Title: PAPD4 – Poly(A) RNA polymerase GLD2, Homo sapiens

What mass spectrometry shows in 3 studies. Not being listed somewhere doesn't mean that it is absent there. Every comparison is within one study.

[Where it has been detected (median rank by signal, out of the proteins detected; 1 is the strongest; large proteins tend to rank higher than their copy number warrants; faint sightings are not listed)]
  NALM-6 cells | #4500 of 8100 (1 study)
  K562 cells | #4600 of 8100 (1 study)

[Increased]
  day 7 of differentiation vs day 0 iPSCs, in human Ff-I01 iPSCs differentiated into hepatocyte-like cells in 2D culture: 1.7× (n=3)
  day 11 of differentiation vs day 0 iPSCs, in human Ff-I01 iPSCs differentiated into hepatocyte-like cells in 2D culture: 1.5× (n=3)
  day 13 of differentiation vs day 0 iPSCs, in human Ff-I01 iPSCs differentiated into hepatocyte-like cells in 2D culture: 1.6× (n=3)
  day 17 of differentiation vs day 0 iPSCs, in human Ff-I01 iPSCs differentiated into hepatocyte-like cells in 2D culture: 1.9× (n=2)

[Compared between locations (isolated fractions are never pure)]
  nucleus vs cytosol, resting cells, in Homo sapiens CD4+ T cells: 5.1× higher (n=3)